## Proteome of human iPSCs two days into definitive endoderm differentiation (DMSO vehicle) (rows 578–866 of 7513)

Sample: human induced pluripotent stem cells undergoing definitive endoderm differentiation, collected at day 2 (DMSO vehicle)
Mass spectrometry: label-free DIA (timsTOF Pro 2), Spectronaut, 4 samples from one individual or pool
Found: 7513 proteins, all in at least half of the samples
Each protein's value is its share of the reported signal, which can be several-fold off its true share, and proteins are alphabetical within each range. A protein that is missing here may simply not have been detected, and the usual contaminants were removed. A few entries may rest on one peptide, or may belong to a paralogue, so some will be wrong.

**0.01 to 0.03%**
Acetoacetyl-CoA synthetase (AACS) [Q86V21]; ATP-binding cassette sub-family E member 1 (ABCE1) [P61221]; Acetyl-CoA carboxylase 1 (ACACA) [Q13085]; Acetyl-CoA acetyltransferase, cytosolic (ACAT2) [Q9BWD1]; Aconitate hydratase, mitochondrial (ACO2) [Q99798]; Low molecular weight phosphotyrosine protein phosphatase (ACP1) [P24666]; Long-chain-fatty-acid--CoA ligase 4 (ACSL4) [O60488]; Actin-related protein 2 (ACTR2) [P61160].
Actin-related protein 3 (ACTR3) [P61158]; Adenylosuccinate lyase (ADSL) [P30566]; Activator of 90 kDa heat shock protein ATPase homolog 1 (AHSA1) [O95433]; Aminoacyl tRNA synthase complex-interacting multifunctional protein 1 (AIMP1) [Q12904]; Aminoacyl tRNA synthase complex-interacting multifunctional protein 2 (AIMP2) [Q13155]; Delta-1-pyrroline-5-carboxylate synthase (ALDH18A1) [P54886]; THO complex subunit 4 (ALYREF) [Q86V81]; Anillin (ANLN) [Q9NQW6].
Annexin A3 (ANXA3) [P12429]; AP-1 complex subunit beta-1 (AP1B1) [Q10567]; AP-2 complex subunit beta (AP2B1) [P63010]; ADP-ribosylation factor 1 (ARF1) [P84077]; AT-rich interactive domain-containing protein 3B (ARID3B) [Q8IVW6]; Actin-related protein 2/3 complex subunit 2 (ARPC2) [O15144]; Sodium/potassium-transporting ATPase subunit beta-1 (ATP1B1) [P05026]; Sarcoplasmic/endoplasmic reticulum calcium ATPase 2 (ATP2A2) [P16615].
ATP synthase peripheral stalk subunit d, mitochondrial (ATP5PD) [O75947]; BRISC and BRCA1-A complex member 2 (BABAM2) [Q9NXR7]; Apoptosis regulator BAX (BAX) [Q07812]; Bleomycin hydrolase (BLMH) [Q13867]; Peregrin (BRPF1) [P55201]; eIF5-mimic protein 2 (BZW1) [Q7L1Q6]; Calcyclin-binding protein (CACYBP) [Q9HB71]; Calpain-1 catalytic subunit (CAPN1) [P07384].
F-actin-capping protein subunit beta (CAPZB) [P47756]; Calcium-regulated heat-stable protein 1 (CARHSP1) [Q9Y2V2]; Cystathionine beta-synthase (CBS) [P35520]; Chromobox protein homolog 5 (CBX5) [P45973]; Hsp90 co-chaperone Cdc37 (CDC37) [Q16543]; Cell division cycle 5-like protein (CDC5L) [Q99459]; Cyclin-dependent kinase 1 (CDK1) [P06493]; CDGSH iron-sulfur domain-containing protein 2 (CISD2) [Q8N5K1].
Cytoskeleton-associated protein 5 (CKAP5) [Q14008]; Clathrin light chain A (CLTA) [P09496]; Calponin-2 (CNN2) [Q99439]; CCR4-NOT transcription complex subunit 1 (CNOT1) [A5YKK6]; Protein canopy homolog 2 (CNPY2) [Q9Y2B0]; Coatomer subunit alpha (COPA) [P53621]; Coatomer subunit beta' (COPB2) [P35606]; Coatomer subunit gamma-1 (COPG1) [Q9Y678].
Cytochrome c oxidase subunit 4 isoform 1, mitochondrial (COX4I1) [P13073]; Cytochrome c oxidase subunit 6C (COX6C) [P09669]; Cleavage and polyadenylation specificity factor subunit 6 (CPSF6) [Q16630]; Crk-like protein (CRKL) [P46109]; Dihydropyrimidinase-related protein 1 (CRMP1) [Q14194]; Casein kinase II subunit alpha (CSNK2A1) [P68400]; Cystatin-B (CSTB) [P04080]; C-terminal-binding protein 2 (CTBP2) [P56545].
Catenin beta-1 (CTNNB1) [P35222]; CTP synthase 1 (CTPS1) [P17812]; CTP synthase 2 (CTPS2) [Q9NRF8]; Cullin-1 (CUL1) [Q13616]; Cytochrome c (CYCS) [P99999]; Cytoplasmic FMR1-interacting protein 1 (CYFIP1) [Q7L576]; DAZ-associated protein 1 (DAZAP1) [Q96EP5]; Drebrin (DBN1) [Q16643].
ATP-dependent RNA helicase DDX42 (DDX42) [Q86XP3]; Probable ATP-dependent RNA helicase DDX46 (DDX46) [Q7L014]; Probable ATP-dependent RNA helicase DDX52 (DDX52) [Q9Y2R4]; Protein DEK (DEK) [P35659]; Delta(24)-sterol reductase (DHCR24) [Q15392]; Dihydrofolate reductase (DHFR) [P00374]; Dihydrolipoyllysine-residue acetyltransferase component of pyruvate dehydrogenase complex, mitochondrial (DLAT) [P10515]; DNA (cytosine-5)-methyltransferase 3B (DNMT3B) [Q9UBC3].
Dipeptidyl peptidase 9 (DPP9) [Q86TI2]; Developmentally-regulated GTP-binding protein 1 (DRG1) [Q9Y295]; Desmoglein-2 (DSG2) [Q14126]; Cytoplasmic dynein 1 light intermediate chain 1 (DYNC1LI1) [Q9Y6G9]; Enoyl-CoA hydratase, mitochondrial (ECHS1) [P30084]; Endothelial differentiation-related factor 1 (EDF1) [O60869]; Eukaryotic translation initiation factor 2A (EIF2A) [Q9BY44]; Eukaryotic translation initiation factor 2 subunit 1 (EIF2S1) [P05198].
Eukaryotic translation initiation factor 2 subunit 3B (EIF2S3B) [Q2VIR3]; Eukaryotic translation initiation factor 3 subunit B (EIF3B) [P55884]; Eukaryotic translation initiation factor 3 subunit D (EIF3D) [O15371]; Eukaryotic translation initiation factor 3 subunit E (EIF3E) [P60228]; Eukaryotic translation initiation factor 3 subunit I (EIF3I) [Q13347]; Eukaryotic translation initiation factor 3 subunit K (EIF3K) [Q9UBQ5]; Eukaryotic translation initiation factor 3 subunit L (EIF3L) [Q9Y262]; Eukaryotic translation initiation factor 3 subunit M (EIF3M) [Q7L2H7].
Eukaryotic translation initiation factor 4B (EIF4B) [P23588]; Eukaryotic translation initiation factor 4E (EIF4E) [P06730]; Eukaryotic translation initiation factor 4 gamma 2 (EIF4G2) [P78344]; Eukaryotic translation initiation factor 6 (EIF6) [P56537]; Elongin-B (ELOB) [Q15370]; Ribosomal RNA small subunit methyltransferase NEP1 (EMG1) [Q92979]; Epoxide hydrolase 1 (EPHX1) [P07099]; Bifunctional glutamate/proline--tRNA ligase (EPRS1) [P07814].
Erlin-2 (ERLIN2) [O94905]; Phenylalanine--tRNA ligase beta subunit (FARSB) [Q9NSD9]; Ubiquitin-like FUBI-ribosomal protein eS30 fusion protein (FAU) [P62861]; Fermitin family homolog 2 (FERMT2) [Q96AC1]; Fumarate hydratase, mitochondrial (FH) [P07954]; Peptidyl-prolyl cis-trans isomerase FKBP10 (FKBP10) [Q96AY3]; RNA-binding protein FXR1 (FXR1) [P51114]; Glucose-6-phosphate 1-dehydrogenase (G6PD) [P11413].
Transcriptional repressor p66-alpha (GATAD2A) [Q86YP4]; Stalled ribosome sensor GCN1 (GCN1) [Q92616]; ATPase GET3 (GET3) [O43681]; Gamma-glutamylcyclotransferase (GGCT) [O75223]; Lactoylglutathione lyase (GLO1) [Q04760]; Glutaredoxin-3 (GLRX3) [O76003]; Glutamate dehydrogenase 1, mitochondrial (GLUD1) [P00367]; Guanine nucleotide-binding protein G(i) subunit alpha-2 (GNAI2) [P04899].
Guanine nucleotide-binding protein G(i) subunit alpha-3 (GNAI3) [P08754]; Guanine nucleotide-binding protein G(I)/G(S)/G(T) subunit beta-1 (GNB1) [P62873]; COP9 signalosome complex subunit 1 (GPS1) [Q13098]; Glutathione peroxidase 1 (GPX1) [P07203]; General transcription factor IIF subunit 1 (GTF2F1) [P35269]; GTP-binding protein 4 (GTPBP4) [Q9BZE4]; Histone H2A type 2-B (H2AC21) [Q8IUE6]; Trifunctional enzyme subunit beta, mitochondrial (HADHB) [P55084].
Histone acetyltransferase type B catalytic subunit (HAT1) [O14929]; Vigilin (HDLBP) [Q00341]; High mobility group protein B2 (HMGB2) [P26583]; Heterogeneous nuclear ribonucleoprotein U-like protein 1 (HNRNPUL1) [Q9BUJ2]; E3 ubiquitin-protein ligase HUWE1 (HUWE1) [Q7Z6Z7]; Integrator complex subunit 11 (INTS11) [Q5TA45]; Importin-4 (IPO4) [Q8TEX9]; Importin-7 (IPO7) [O95373].
Ras GTPase-activating-like protein IQGAP1 (IQGAP1) [P46940]; Inositol-3-phosphate synthase 1 (ISYNA1) [Q9NPH2]; Lysine--tRNA ligase (KARS1) [Q15046]; Kelch repeat and BTB domain-containing protein 3 (KBTBD3) [Q8NAB2]; KH domain-containing, RNA-binding, signal transduction-associated protein 1 (KHDRBS1) [Q07666]; Kinesin-1 heavy chain (KIF5B) [P33176]; KIF-binding protein (KIFBP) [Q96EK5]; Delta(14)-sterol reductase LBR (LBR) [Q14739].
Vesicular integral-membrane protein VIP36 (LMAN2) [Q12907]; Lamin-B2 (LMNB2) [Q03252]; Lon protease homolog, mitochondrial (LONP1) [P36776]; Leucine-rich repeat-containing protein 47 (LRRC47) [Q8N1G4]; U6 snRNA-associated Sm-like protein LSm6 (LSM6) [P62312]; Acyl-protein thioesterase 1 (LYPLA1) [O75608]; Protein MAK16 homolog (MAK16) [Q9BXY0]; Mesencephalic astrocyte-derived neurotrophic factor (MANF) [P55145].
Microtubule-associated protein 4 (MAP4) [P27816]; Microfibrillar-associated protein 1 (MFAP1) [P55081]; Microsomal glutathione S-transferase 1 (MGST1) [P10620]; Malectin (MLEC) [Q14165]; Large ribosomal subunit protein uL10m (MRPL10) [Q7Z7H8]; Large ribosomal subunit protein mL53 (MRPL53) [Q96EL3]; Large ribosomal subunit protein mL66 (MRPS18A) [Q9NVS2]; Moesin (MSN) [P26038].
Metallothionein-1X (MT1X) [P80297]; Metastasis-associated protein MTA2 (MTA2) [O94776]; Monofunctional C1-tetrahydrofolate synthase, mitochondrial (MTHFD1L) [Q6UB35]; N-alpha-acetyltransferase 15, NatA auxiliary subunit (NAA15) [Q9BXJ9]; Na(+)/H(+) exchange regulatory cofactor NHE-RF1 (NHERF1) [O14745]; Glycylpeptide N-tetradecanoyltransferase 1 (NMT1) [P30419]; Nucleolar protein 14 (NOP14) [P78316]; Sterol-4-alpha-carboxylate 3-dehydrogenase, decarboxylating (NSDHL) [Q15738].
RNA cytosine C(5)-methyltransferase NSUN2 (NSUN2) [Q08J23]; Cleavage and polyadenylation specificity factor subunit 5 (NUDT21) [O43809]; Nuclear pore complex protein Nup153 (NUP153) [P49790]; Nuclear pore complex protein Nup98-Nup96 (NUP98) [P52948]; Nuclear transport factor 2 (NUTF2) [P61970]; Protein O-GlcNAcase (OGA) [O60502]; Polyadenylate-binding protein 4 (PABPC4) [Q13310]; Platelet-activating factor acetylhydrolase IB subunit beta (PAFAH1B1) [P43034].
28 kDa heat- and acid-stable phosphoprotein (PDAP1) [Q13442]; Protein RRP5 homolog (PDCD11) [Q14690]; Programmed cell death protein 5 (PDCD5) [O14737]; Pyruvate dehydrogenase E1 component subunit beta, mitochondrial (PDHB) [P11177]; PDZ and LIM domain protein 1 (PDLIM1) [O00151]; Xaa-Pro dipeptidase (PEPD) [P12955]; Phosphoribosylformylglycinamidine synthase (PFAS) [O15067]; Phosphatidylinositol 4-phosphate 3-kinase C2 domain-containing subunit alpha (PIK3C2A) [O00443].
Mitochondrial-processing peptidase subunit beta (PMPCB) [O75439]; Purine nucleoside phosphorylase (PNP) [P00491]; Podocalyxin (PODXL) [O00592]; DNA-directed RNA polymerases I, II, and III subunit RPABC4 (POLR2K) [P53803]; NADPH--cytochrome P450 reductase (POR) [P16435]; Inorganic pyrophosphatase (PPA1) [Q15181]; Serine/threonine-protein phosphatase PP1-gamma catalytic subunit (PPP1CC) [P36873]; Peroxiredoxin-5, mitochondrial (PRDX5) [P30044].
Protein arginine N-methyltransferase 5 (PRMT5) [O14744]; Pre-mRNA-processing factor 6 (PRPF6) [O94906]; PC4 and SFRS1-interacting protein (PSIP1) [O75475]; Proteasome subunit alpha type-5 (PSMA5) [P28066]; Proteasome subunit beta type-5 (PSMB5) [P28074]; 26S proteasome regulatory subunit 4 (PSMC1) [P62191]; 26S proteasome non-ATPase regulatory subunit 1 (PSMD1) [Q99460]; 26S proteasome non-ATPase regulatory subunit 13 (PSMD13) [Q9UNM6].
26S proteasome non-ATPase regulatory subunit 5 (PSMD5) [Q16401]; 26S proteasome non-ATPase regulatory subunit 6 (PSMD6) [Q15008]; Polypyrimidine tract-binding protein 2 (PTBP2) [Q9UKA9]; Polypyrimidine tract-binding protein 3 (PTBP3) [O95758]; Prostaglandin E synthase 2 (PTGES2) [Q9H7Z7]; Focal adhesion kinase 1 (PTK2) [Q05397]; Inactive tyrosine-protein kinase 7 (PTK7) [Q13308]; Glycogen phosphorylase, liver form (PYGL) [P06737].
Ras-related protein Rab-18 (RAB18) [Q9NP72]; Ras-related protein Rab-1B (RAB1B) [Q9H0U4]; Ras-related protein Rab-2A (RAB2A) [P61019]; Rab3 GTPase-activating protein catalytic subunit (RAB3GAP1) [Q15042]; Ras-related protein Rab-6A (RAB6A) [P20340]; E3 ubiquitin-protein ligase RAD18 (RAD18) [Q9NS91]; RANBP2-like and GRIP domain-containing protein 8 (RGPD8) [O14715]; Large ribosomal subunit protein eL19 (RPL19) [P84098].
Large ribosomal subunit protein eL39 (RPL39/RPL39P5) [P62891]; Dolichyl-diphosphooligosaccharide--protein glycosyltransferase subunit 2 (RPN2) [P04844]; Small ribosomal subunit protein eS26 (RPS26) [P62854]; Small ribosomal subunit protein eS27 (RPS27) [P42677]; RRP12-like protein (RRP12) [Q5JTH9]; Ras suppressor protein 1 (RSU1) [Q15404]; RNA-splicing ligase RtcB homolog (RTCB) [Q9Y3I0]; RNA polymerase-associated protein RTF1 homolog (RTF1) [Q92541].
Sal-like protein 4 (SALL4) [Q9UJQ4]; Small COPII coat GTPase SAR1A (SAR1A) [Q9NR31]; Protein SEC13 homolog (SEC13) [P55735]; Protein transport protein Sec61 subunit beta (SEC61B) [P60468]; Serpin B8 (SERPINB8) [P50452]; Splicing factor 3A subunit 1 (SF3A1) [Q15459]; Splicing factor 3B subunit 1 (SF3B1) [O75533]; Sideroflexin-1 (SFXN1) [Q9H9B4].
Sideroflexin-3 (SFXN3) [Q9BWM7]; Shugoshin 1 (SGO1) [Q5FBB7]; E3 ubiquitin-protein ligase SH3RF1 (SH3RF1) [Q7Z6J0]; Solute carrier family 12 member 4 (SLC12A4) [Q9UP95]; Glucose-6-phosphate exchanger SLC37A1 (SLC37A1) [P57057]; Large neutral amino acids transporter small subunit 1 (SLC7A5) [Q01650]; SRA stem-loop-interacting RNA-binding protein, mitochondrial (SLIRP) [Q9GZT3]; SWI/SNF-related matrix-associated actin-dependent regulator of chromatin subfamily A member 4 (SMARCA4) [P51532].
SWI/SNF-related matrix-associated actin-dependent regulator of chromatin subfamily A member 5 (SMARCA5) [O60264]; Structural maintenance of chromosomes protein 2 (SMC2) [O95347]; U5 small nuclear ribonucleoprotein 200 kDa helicase (SNRNP200) [O75643]; U2 small nuclear ribonucleoprotein A' (SNRPA1) [P09661]; Small nuclear ribonucleoprotein Sm D1 (SNRPD1) [P62314]; Superoxide dismutase [Cu-Zn] (SOD1) [P00441]; Serine/arginine repetitive matrix protein 2 (SRRM2) [Q9UQ35]; Serine/arginine-rich splicing factor 6 (SRSF6) [Q13247].
Serine/arginine-rich splicing factor 9 (SRSF9) [Q13242]; Single-stranded DNA-binding protein, mitochondrial (SSBP1) [Q04837]; Translocon-associated protein subunit alpha (SSR1) [P43307]; Translocon-associated protein subunit gamma (SSR3) [Q9UNL2]; Translocon-associated protein subunit delta (SSR4) [P51571]; Double-stranded RNA-binding protein Staufen homolog 1 (STAU1) [O95793]; Stromal interaction molecule 1 (STIM1) [Q13586]; Serine/threonine-protein kinase 26 (STK26) [Q9P289].
Stomatin-like protein 2, mitochondrial (STOML2) [Q9UJZ1]; Serine-threonine kinase receptor-associated protein (STRAP) [Q9Y3F4]; Activated RNA polymerase II transcriptional coactivator p15 (SUB1) [P53999]; Protein SGT1 homolog (SUGT1) [Q9Y2Z0]; TAR DNA-binding protein 43 (TARDBP) [Q13148]; Threonine--tRNA ligase 2, cytoplasmic (TARS3) [A2RTX5]; Transducin beta-like protein 3 (TBL3) [Q12788]; Transcription elongation factor A protein 1 (TCEA1) [P23193].
Transcription elongation factor A protein 2 (TCEA2) [Q15560]; Transmembrane 9 superfamily member 3 (TM9SF3) [Q9HD45]; Transmembrane emp24 domain-containing protein 9 (TMED9) [Q9BVK6]; Tropomodulin-3 (TMOD3) [Q9NYL9]; Thioredoxin-related transmembrane protein 1 (TMX1) [Q9H3N1]; Transportin-1 (TNPO1) [Q92973]; Mitochondrial import receptor subunit TOM40 homolog (TOMM40) [O96008]; Quinone oxidoreductase PIG3 (TP53I3) [Q53FA7].
Tripeptidyl-peptidase 2 (TPP2) [P29144]; Translationally-controlled tumor protein (TPT1) [P13693]; Transformer-2 protein homolog beta (TRA2B) [P62995]; Tubulin beta-3 chain (TUBB3) [Q13509]; Tubulin beta-4A chain (TUBB4A) [P04350]; Thioredoxin-like protein 1 (TXNL1) [O43396]; SUMO-activating enzyme subunit 2 (UBA2) [Q9UBT2]; Ubiquitin-conjugating enzyme E2 K (UBE2K) [P61086].
E3 ubiquitin-protein ligase UBR4 (UBR4) [Q5T4S7]; Nucleolar transcription factor 1 (UBTF) [P17480]; UDP-glucose:glycoprotein glucosyltransferase 1 (UGGT1) [Q9NYU2]; Ubiquitin carboxyl-terminal hydrolase 10 (USP10) [Q14694]; Ubiquitin carboxyl-terminal hydrolase 11 (USP11) [P51784]; Ubiquitin carboxyl-terminal hydrolase 5 (USP5) [P45974]; Something about silencing protein 10 (UTP3) [Q9NQZ2]; Vang-like protein 1 (VANGL1) [Q8TAA9].
Vesicle-associated membrane protein-associated protein B/C (VAPB) [O95292]; Valine--tRNA ligase (VARS1) [P26640]; Non-selective voltage-gated ion channel VDAC3 (VDAC3) [Q9Y277]; Vacuolar protein sorting-associated protein VTA1 homolog (VTA1) [Q9NP79]; Tryptophan--tRNA ligase, cytoplasmic (WARS1) [P23381]; WD repeat-containing protein 3 (WDR3) [Q9UNX4]; Exportin-1 (XPO1) [O14980]; 5'-3' exoribonuclease 2 (XRN2) [Q9H0D6].
14-3-3 protein epsilon (YWHAE) [P62258].